Title: Arabidopsis thaliana At1g07080 At1g07080/F10K1_15 [AT1G07080]

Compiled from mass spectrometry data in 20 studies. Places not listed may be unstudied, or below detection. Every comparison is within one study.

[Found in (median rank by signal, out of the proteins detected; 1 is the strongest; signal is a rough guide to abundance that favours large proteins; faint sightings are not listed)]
seed: #420 of 4600 (2 studies, 320 to 510)
root: #1400 of 7800 (2 studies, 1100 to 1800)
leaf epidermis: #1500 of 3700 (1 study)
seedling: #2000 of 5400 (7 studies, 1300 to 3400)
leaf: #1500 of 2800 (3 studies, 1300 to 1800)
leaf epidermis (Arabidopsis thaliana with Fusarium graminearum): #1800 of 3600 (1 study)
cell suspension culture: #3100 of 4800 (1 study)
whole plant: #4100 of 7600 (2 studies, 1800 to 6400)

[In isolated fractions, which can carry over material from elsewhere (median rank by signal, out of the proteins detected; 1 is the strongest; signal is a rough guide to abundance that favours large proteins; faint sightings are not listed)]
hypocotyl, cytosol: #630 of 2900 (1 study)
seed, monosomes: #940 of 6300 (1 study)
seed, polysomes: #1000 of 6400 (1 study)
cell suspension culture, soluble fraction: #1300 of 6000 (1 study)

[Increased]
Arabidopsis thaliana Col-0 plants | carbon starvation vs control with carbon | 1.6x (n=4)
Arabidopsis thaliana Col-0 plants | nitrogen starvation vs control with nitrogen | 1.5x (n=4)

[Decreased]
roots of 11-day-old Arabidopsis thaliana seedlings | 10 mM KNO3 vs 1 mM KNO3, in Col-0 wild type | 2.5x (n=4)
seeds of Arabidopsis thaliana Col-0 | 48 h vs 26 h after imbibition | 2.7x (n=3)
seeds of Arabidopsis thaliana Col-0 | 72 h vs 48 h after imbibition | 3.6x (n=3)